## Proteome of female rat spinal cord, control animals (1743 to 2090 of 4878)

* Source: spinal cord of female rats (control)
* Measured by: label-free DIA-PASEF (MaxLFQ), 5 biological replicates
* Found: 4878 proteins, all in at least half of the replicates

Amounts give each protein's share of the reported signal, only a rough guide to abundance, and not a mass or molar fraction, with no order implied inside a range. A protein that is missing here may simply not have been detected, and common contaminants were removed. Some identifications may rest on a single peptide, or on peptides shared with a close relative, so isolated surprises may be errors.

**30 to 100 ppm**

| gene name | protein |
| --- | --- |
| Aarsd1 | Alanyl-tRNA editing protein Aarsd1 |
| Abca2 | ATP-binding cassette sub-family A member 2 |
| Abca5 | Cholesterol transporter ABCA5 |
| Abcb9 | ABC-type oligopeptide transporter ABCB9 |
| Abcd2 | ATP-binding cassette sub-family D member 2 |
| Abcf1 | ATP-binding cassette sub-family F member 1 |
| Abhd10 | Palmitoyl-protein thioesterase ABHD10, mitochondrial |
| Abhd14b | Putative protein-lysine deacylase ABHD14B |
| Acadsb | Short/branched chain specific acyl-CoA dehydrogenase, mitochondrial |
| Acap2 | Arf-GAP with coiled-coil, ANK repeat and PH domain-containing protein 2 |
| Acot2 | Acyl-coenzyme A thioesterase 2, mitochondrial |
| Adgrb1 | Adhesion G protein-coupled receptor B1 |
| Adgrl1 | Adhesion G protein-coupled receptor L1 |
| Adissp | Adipose-secreted signaling protein |
| Aga | N(4)-(Beta-N-acetylglucosaminyl)-L-asparaginase |
| Ago2 | Protein argonaute-2 |
| Aip | AH receptor-interacting protein |
| Ak2 | Adenylate kinase 2, mitochondrial |
| Akap2 | A-kinase anchor protein 2 |
| Akap7 | A-kinase anchor protein 7 isoforms delta and gamma |
| Akt1/Akt2/Akt3 | RAC-alpha serine/threonine-protein kinase |
| Alad | Delta-aminolevulinic acid dehydratase |
| Ampd3 | AMP deaminase 3 |
| Anks1b | Ankyrin repeat and sterile alpha motif domain-containing protein 1B |
| Anp32b | Acidic leucine-rich nuclear phosphoprotein 32 family member B |
| Anpep | Aminopeptidase N |
| Anxa4 | Annexin A4 |
| Anxa8 | Annexin A8 |
| Ap3m2 | AP-3 complex subunit mu-2 |
| Apba1 | Amyloid-beta A4 precursor protein-binding family A member 1 |
| Aplp2/App | Amyloid beta precursor like protein 2 |
| Arfgap2 | ADP-ribosylation factor GTPase-activating protein 2 |
| Arfgap3 | ADP-ribosylation factor GTPase-activating protein 3 |
| Arfgef2 | Brefeldin A-inhibited guanine nucleotide-exchange protein 2 |
| Arfip2 | Arfaptin-2 |
| Arglu1 | Arginine and glutamate-rich protein 1 |
| Arhgap17/Arhgap44 | Rho GTPase-activating protein 17 |
| Arhgap35 | Rho GTPase-activating protein 35 |
| Arhgef6/Arhgef7 | Rho guanine nucleotide exchange factor 6 |
| Arl1 | ADP-ribosylation factor-like protein 1 |
| Armc10 | Armadillo repeat-containing protein 10 |
| Armc9 | LisH domain-containing protein ARMC9 |
| Armcx3 | Armadillo repeat-containing X-linked protein 3 |
| Arpc1b | Actin-related protein 2/3 complex subunit 1B |
| Ass1 | Argininosuccinate synthase |
| Atat1 | Alpha-tubulin N-acetyltransferase 1 |
| Atg9a | Autophagy-related protein 9A |
| Atl3 | Atlastin-3 |
| Atp1a4 | Sodium/potassium-transporting ATPase subunit alpha-4 |
| Atp6ap2 | Renin receptor |
| Atrn | Attractin |
| Bag6 | Large proline-rich protein BAG6 |
| Bckdhb | 2-oxoisovalerate dehydrogenase subunit beta, mitochondrial |
| Becn1 | Beclin-1 |
| Bles03 | UPF0696 protein C11orf68 homolog |
| Bpnt2 | Golgi-resident adenosine 3',5'-bisphosphate 3'-phosphatase |
| Cacna1e | Voltage-dependent R-type calcium channel subunit alpha-1E |
| Cacnb4 | Voltage-dependent L-type calcium channel subunit beta-4 |
| Camk1 | Calcium/calmodulin-dependent protein kinase type 1 |
| Cc2d1b | Coiled-coil and C2 domain-containing protein 1B |
| Ccdc47 | PAT complex subunit CCDC47 |
| Ccdc93 | Coiled-coil domain-containing protein 93 |
| Cd151 | CD151 antigen |
| Cd38 | ADP-ribosyl cyclase/cyclic ADP-ribose hydrolase 1 |
| Cdc42bpb | Serine/threonine-protein kinase MRCK beta |
| Cdc5l | Cell division cycle 5-like protein |
| Cdk1/Cdk12/Cdk16/… | Cyclin-dependent kinase 1 |
| Cdk12 | Cyclin-dependent kinase 12 |
| Chd8 | Chromodomain-helicase-DNA-binding protein 8 |
| Chmp5 | Charged multivesicular body protein 5 |
| Cirbp | Cold-inducible RNA-binding protein |
| Clvs1/Clvs2 | Clavesin-1 |
| Cmbl | Carboxymethylenebutenolidase homolog |
| Cops8 | COP9 signalosome complex subunit 8 |
| Coq5 | 2-methoxy-6-polyprenyl-1,4-benzoquinol methylase, mitochondrial |
| Cpne9 | Copine-9 |
| Cpped1 | Serine/threonine-protein phosphatase CPPED1 |
| Cpsf7 | Cleavage and polyadenylation specificity factor subunit 7 |
| Cryl1 | Lambda-crystallin homolog |
| Cryz | Quinone oxidoreductase |
| Csad | Cysteine sulfinic acid decarboxylase |
| Csnk1a1 | Casein kinase I isoform alpha |
| Ctps2 | CTP synthase 2 |
| Cyb5b | Cytochrome b5 type B |
| Cybc1 | Cytochrome b-245 chaperone 1 |
| Czib | CXXC motif containing zinc binding protein |
| Dcps | m7GpppX diphosphatase |
| Dgkq | Diacylglycerol kinase theta |
| Dhcr24 | Delta(24)-sterol reductase |
| Dhtkd1 | 2-oxoadipate dehydrogenase complex component E1 |
| Dhx30 | ATP-dependent RNA helicase DHX30 |
| Dlg3 | Disks large homolog 3 |
| Dlgap4 | Disks large-associated protein 4 |
| Dmd/Utrn | Dystrophin |
| Edc4 | Enhancer of mRNA-decapping protein 4 |
| Elp2 | Elongator complex protein 2 |
| Enpp5 | Ectonucleotide pyrophosphatase/phosphodiesterase family member 5 |
| Erap1 | Endoplasmic reticulum aminopeptidase 1 |
| Exoc2 | Exocyst complex component 2 |
| Exoc5 | Exocyst complex component 5 |
| Exoc7 | Exocyst complex component 7 |
| Exoc8 | Exocyst complex component 8 |
| Fa2h | Fatty acid 2-hydroxylase |
| Fabp3 | Fatty acid-binding protein, heart |
| Farsa | Phenylalanine--tRNA ligase alpha subunit |
| Fbxo6 | F-box only protein 6 |
| Fdft1 | Squalene synthase |
| Fga | Fibrinogen alpha chain |
| Fgb | Fibrinogen beta chain |
| Fgf12/Fgf14 | Fibroblast growth factor 12 |
| Fntb | Protein farnesyltransferase subunit beta |
| Fxyd6 | FXYD domain-containing ion transport regulator 6 |
| Gabra3 | Gamma-aminobutyric acid receptor subunit alpha-3 |
| Gabrb3 | Gamma-aminobutyric acid receptor subunit beta-3 |
| Gbp2 | Guanylate-binding protein 2 |
| Gipc1 | PDZ domain-containing protein GIPC1 |
| Glrx | Glutaredoxin-1 |
| Gmppa | Mannose-1-phosphate guanylyltransferase regulatory subunit alpha |
| Gnl1 | Guanine nucleotide-binding protein-like 1 |
| Gorasp2 | Golgi reassembly-stacking protein 2 |
| Gpld1 | Phosphatidylinositol-glycan-specific phospholipase D |
| Gprasp1 | G-protein coupled receptor-associated sorting protein 1 |
| Gria3 | Glutamate receptor 3 |
| Grm7 | Metabotropic glutamate receptor 7 |
| Gstz1 | Maleylacetoacetate isomerase |
| Gucy1a2 | Guanylate cyclase soluble subunit alpha-2 |
| Gys1/Gys2 | Glycogen [starch] synthase, muscle |
| H2ac25/H2aj | Histone H2A type 3 |
| Hbs1l | HBS1-like protein |
| Hdac1 | Histone deacetylase 1 |
| Hdgfl2 | Hepatoma-derived growth factor-related protein 2 |
| Hmgb2 | High mobility group protein B2 |
| Hmgcr | 3-hydroxy-3-methylglutaryl-coenzyme A reductase |
| Hmgcs2 | Hydroxymethylglutaryl-CoA synthase, mitochondrial |
| Hmgn2 | Non-histone chromosomal protein HMG-17 |
| Homer1 | Homer protein homolog 1 |
| Hsd17b11 | Estradiol 17-beta-dehydrogenase 11 |
| Hsd17b8 | (3R)-3-hydroxyacyl-CoA dehydrogenase |
| Ide | Insulin-degrading enzyme |
| Il1rap | Interleukin-1 receptor accessory protein |
| Inpp5a | Inositol polyphosphate-5-phosphatase A |
| Inppl1 | Phosphatidylinositol 3,4,5-trisphosphate 5-phosphatase 2 |
| Insr | Insulin receptor |
| Isca1 | Iron-sulfur cluster assembly 1 homolog, mitochondrial |
| Itfg1 | T-cell immunomodulatory protein |
| Itga1 | Integrin alpha-1 |
| Itm2c | Integral membrane protein 2C |
| Jagn1 | Protein jagunal homolog 1 |
| Kcnc1 | Voltage-gated potassium channel KCNC1 |
| Kcnt1 | Potassium channel subfamily T member 1 |
| Kyat3 | Kynurenine--oxoglutarate transaminase 3 |
| Lamp2 | Lysosome-associated membrane glycoprotein 2 |
| Lcmt1 | Leucine carboxyl methyltransferase 1 |
| Lgr5 | Leucine-rich repeat-containing G-protein coupled receptor 5 |
| Limd2 | LIM domain-containing protein 2 |
| Lman1 | Protein ERGIC-53 |
| Lmf2 | Lipase maturation factor 2 |
| Lrpap1 | Alpha-2-macroglobulin receptor-associated protein |
| Lrrfip1/Lrrfip2 | Leucine-rich repeat flightless-interacting protein 1 |
| Lypla2 | Acyl-protein thioesterase 2 |
| Lztfl1 | Leucine zipper transcription factor-like protein 1 |
| Macrod1 | ADP-ribose glycohydrolase MACROD1 |
| Magi3 | Membrane-associated guanylate kinase, WW and PDZ domain-containing protein 3 |
| Manf | Mesencephalic astrocyte-derived neurotrophic factor |
| Map2k2 | Dual specificity mitogen-activated protein kinase kinase 2 |
| Mark2 | Serine/threonine-protein kinase MARK2 |
| Mark3 | MAP/microtubule affinity-regulating kinase 3 |
| Matk | Megakaryocyte-associated tyrosine-protein kinase |
| Mavs | Mitochondrial antiviral-signaling protein |
| Mff | Mitochondrial fission factor |
| Micu3 | Calcium uptake protein 3, mitochondrial |
| Mlycd | Malonyl-CoA decarboxylase, mitochondrial |
| Mme | Neprilysin |
| Mogs | Mannosyl-oligosaccharide glucosidase |
| Mrpl2 | Large ribosomal subunit protein uL2m |
| Mrpl24 | Large ribosomal subunit protein uL24m |
| Mrpl9 | Large ribosomal subunit protein bL9m |
| Mrps26 | Small ribosomal subunit protein mS26 |
| Mt-nd4 | NADH-ubiquinone oxidoreductase chain 4 |
| Mta1 | Metastasis-associated protein MTA1 |
| Mtor | Serine/threonine-protein kinase mTOR |
| Mvp | Major vault protein |
| Mybbp1a | Myb-binding protein 1A |
| Naga | Alpha-N-acetylgalactosaminidase |
| Naxd | ATP-dependent (S)-NAD(P)H-hydrate dehydratase |
| Naxe | NAD(P)H-hydrate epimerase |
| Nde1/Ndel1 | Nuclear distribution protein nudE homolog 1 |
| Ndufb1 | NADH dehydrogenase [ubiquinone] 1 beta subcomplex subunit 1 |
| Ndufv3 | NADH dehydrogenase [ubiquinone] flavoprotein 3, mitochondrial |
| Necab2 | N-terminal EF-hand calcium-binding protein 2 |
| Nedd4 | E3 ubiquitin-protein ligase NEDD4 |
| Nedd8 | Ubiquitin-like protein NEDD8 |
| Nexn | Nexilin |
| Nherf2 | Na(+)/H(+) exchange regulatory cofactor NHE-RF2 |
| Nisch | Nischarin |
| Nit1 | Deaminated glutathione amidase |
| Nln | Neurolysin, mitochondrial |
| Nmral1 | NmrA-like family domain-containing protein 1 |
| Nolc1 | Nucleolar and coiled-body phosphoprotein 1 |
| Nop58 | Nucleolar protein 58 |
| Nos1 | Nitric oxide synthase 1 |
| Nploc4 | Nuclear protein localization protein 4 homolog |
| Nptxr | Neuronal pentraxin receptor |
| Nras | GTPase NRas |
| Nrxn1 |  |
| Nt5e | 5'-nucleotidase |
| Nudcd2 | NudC domain-containing protein 2 |
| Nudt2 | Bis(5'-nucleosyl)-tetraphosphatase [asymmetrical] |
| Numbl | Numb-like protein |
| Nup107 | Nuclear pore complex protein Nup107 |
| Olfm3 | Noelin-3 |
| Pank4 | 4'-phosphopantetheine phosphatase |
| Pdcd10 | Programmed cell death protein 10 |
| Pde1c | Dual specificity calcium/calmodulin-dependent 3',5'-cyclic nucleotide phosphodiesterase 1C |
| Pde4a/Pde4d | 3',5'-cyclic-AMP phosphodiesterase 4A |
| Pdp1 | [Pyruvate dehydrogenase [acetyl-transferring]]-phosphatase 1, mitochondrial |
| Pdpk1 | 3-phosphoinositide-dependent protein kinase 1 |
| Pdyn | Proenkephalin-B |
| Pelo | Protein pelota homolog |
| Penk | Proenkephalin-A |
| Pex5 | Peroxisomal targeting signal 1 receptor |
| Pgrmc2 | Membrane-associated progesterone receptor component 2 |
| Phf10 | PHD finger protein 10 |
| Pi4k2a | Phosphatidylinositol 4-kinase type 2-alpha |
| Pik3r3 | Phosphatidylinositol 3-kinase regulatory subunit gamma |
| Pik3r4 | Phosphoinositide 3-kinase regulatory subunit 4 |
| Plcb3 | 1-phosphatidylinositol 4,5-bisphosphate phosphodiesterase beta-3 |
| Plcd1 | 1-phosphatidylinositol 4,5-bisphosphate phosphodiesterase delta-1 |
| Plcg1 | 1-phosphatidylinositol 4,5-bisphosphate phosphodiesterase gamma-1 |
| Pld1 | Phospholipase D1 |
| Plppr3 | Phospholipid phosphatase-related protein type 3 |
| Pomgnt2 | Protein O-linked-mannose beta-1,4-N-acetylglucosaminyltransferase 2 |
| Ppfia4 | Liprin-alpha-4 |
| Ppif | Peptidyl-prolyl cis-trans isomerase F, mitochondrial |
| Ppm1f | Protein phosphatase 1F |
| Ppp6c | Serine/threonine-protein phosphatase 6 catalytic subunit |
| Prkag1 | 5'-AMP-activated protein kinase subunit gamma-1 |
| Prkar1b | cAMP-dependent protein kinase type I-beta regulatory subunit |
| Prkce | Protein kinase C epsilon type |
| Prrc2a | Protein PRRC2A |
| Psmb10 | Proteasome subunit beta type-10 |
| Psme2 | Proteasome activator complex subunit 2 |
| Psph | Phosphoserine phosphatase |
| Ptp4a1/Ptp4a2 | Protein tyrosine phosphatase type IVA 1 |
| Ptpmt1 | Phosphatidylglycerophosphatase and protein-tyrosine phosphatase 1 |
| Ptprf/Ptprs | Receptor-type tyrosine-protein phosphatase F |
| Rapgef2 | Rap guanine nucleotide exchange factor 2 |
| Rbms1 | RNA-binding motif, single-stranded-interacting protein 1 |
| Rgs6/Rgs7 | Regulator of G-protein signaling 6 |
| Rnf123 | E3 ubiquitin-protein ligase RNF123 |
| Rnmt | mRNA cap guanine-N(7) methyltransferase |
| Rpl39 | Large ribosomal subunit protein eL39 |
| Rps27l | Small ribosomal subunit protein eS27-like |
| RT1-Aw2 | Class I histocompatibility antigen, Non-RT1.A alpha-1 chain |
| Rtkn | Rhotekin |
| Ryr2 | Ryanodine receptor 2 |
| S1pr5 | Sphingosine 1-phosphate receptor 5 |
| Sarm1 | NAD(+) hydrolase SARM1 |
| Scarb2 | Lysosome membrane protein 2 |
| Scgn | Secretagogin |
| Scn1a/Scn2a/Scn3a | Sodium channel protein type 1 subunit alpha |
| Scn2a | Sodium channel protein type 2 subunit alpha |
| Scn8a | Sodium channel protein type 8 subunit alpha |
| Sdcbp | Syntenin-1 |
| Septin1/Septin4/Septin5 | Septin-1 |
| Serinc1 | Serine incorporator 1 |
| Serpine2 | Glia-derived nexin |
| Setd3 | Actin-histidine N-methyltransferase |
| Sgta | Small glutamine-rich tetratricopeptide repeat-containing protein alpha |
| Sigmar1 | Sigma non-opioid intracellular receptor 1 |
| Sipa1l2 | Signal-induced proliferation-associated 1-like protein 2 |
| Slc12a1 | Solute carrier family 12 member 1 |
| Slc22a17 | Solute carrier family 22 member 17 |
| Slc22a23 | Solute carrier family 22 member 23 |
| Slc25a51 | Mitochondrial nicotinamide adenine dinucleotide transporter SLC25A51 |
| Slc39a7 | Zinc transporter SLC39A7 |
| Slc6a7 | Sodium-dependent proline transporter |
| Slc7a10 | Asc-type amino acid transporter 1 |
| Slc8a3 | Sodium/calcium exchanger 3 |
| Smpd3 | Sphingomyelin phosphodiesterase 3 |
| Snap29 | Synaptosomal-associated protein 29 |
| Snf8 | Vacuolar-sorting protein SNF8 |
| Sord | Sorbitol dehydrogenase |
| Sparc | SPARC |
| Spata2 | Spermatogenesis-associated protein 2 |
| Spcs3 | Signal peptidase complex subunit 3 |
| Spr | Sepiapterin reductase |
| Spryd4 | SPRY domain-containing protein 4 |
| Spryd7 | SPRY domain-containing protein 7 |
| Sqstm1 | Sequestosome-1 |
| Srp54 | Signal recognition particle subunit SRP54 |
| Stat5a/Stat5b | Signal transducer and activator of transcription 5A |
| Stau2 | Double-stranded RNA-binding protein Staufen homolog 2 |
| Stim1 | Stromal interaction molecule 1 |
| Stk24 | Serine/threonine-protein kinase 24 |
| Stmn2 | Stathmin-2 |
| Strn3 | Striatin-3 |
| Suox | Sulfite oxidase, mitochondrial |
| Synj2bp | Synaptojanin-2-binding protein |
| Syt11 | Synaptotagmin-11 |
| Syt17 | Synaptotagmin-17 |
| Syt6 | Synaptotagmin-6 |
| Taco1 | Translational activator of cytochrome c oxidase 1 |
| Tagln/Tagln3 | Transgelin |
| Tbc1d12 | TBC1 domain family member 12 |
| Tbce | Tubulin-specific chaperone E |
| Tbrg4 | FAST kinase domain-containing protein 4 |
| Tdp2 | Tyrosyl-DNA phosphodiesterase 2 |
| Tdrd7 | Tudor domain-containing protein 7 |
| Tgm2 | Protein-glutamine gamma-glutamyltransferase 2 |
| Timm21 | Mitochondrial import inner membrane translocase subunit Tim21 |
| Tm9sf4 | Transmembrane 9 superfamily member 4 |
| Tmco1 | Calcium load-activated calcium channel |
| Tmed5 | Transmembrane emp24 domain-containing protein 5 |
| Tmem126a | Transmembrane protein 126A |
| Tmem132a | Transmembrane protein 132A |
| Top2a | DNA topoisomerase 2-alpha |
| Tpd52l2 | Tumor protein D54 |
| Tpr | Nucleoprotein TPR |
| Trpv1 | Transient receptor potential cation channel subfamily V member 1 |
| Tsc2 | Tuberin |
| Tsfm | Elongation factor Ts, mitochondrial |
| Tsnax | Translin-associated protein X |
| Ube2d1 | Ubiquitin-conjugating enzyme E2 D1 |
| Ube4a | Ubiquitin conjugation factor E4 A |
| Ubqln1 | Ubiquilin-1 |
| Unc13c | Protein unc-13 homolog C |
| Uqcrh | Cytochrome b-c1 complex subunit 6, mitochondrial |
| Usp54 | Ubiquitin carboxyl-terminal hydrolase 54 |
| Vgf | Neurosecretory protein VGF |
| Vps25 | Vacuolar protein-sorting-associated protein 25 |
| Vps33a | Vacuolar protein sorting-associated protein 33A |
| Vps4a | Vacuolar protein sorting-associated protein 4A |
| Vps50 | Syndetin |
| Vti1a | Vesicle transport through interaction with t-SNAREs homolog 1A |
| Vwa7 | von Willebrand factor A domain-containing protein 7 |
| Wasl | Actin nucleation-promoting factor WASL |
| Wdr44 | WD repeat-containing protein 44 |
| Wipi2 | WD repeat domain phosphoinositide-interacting protein 2 |
| Ybx3 | Y-box-binding protein 3 |
| Yes1 | Tyrosine-protein kinase Yes |
| Ylpm1 | YLP motif-containing protein 1 |
| Zdhhc17 | Palmitoyltransferase ZDHHC17 |
| Zfand2b | AN1-type zinc finger protein 2B |
| Zfr | Zinc finger RNA-binding protein |
| Zng1 | Zinc-regulated GTPase metalloprotein activator 1 |
| Zw10 | Centromere/kinetochore protein zw10 homolog |
| Zwint | Outer kinetochore KNL1 complex subunit ZWINT |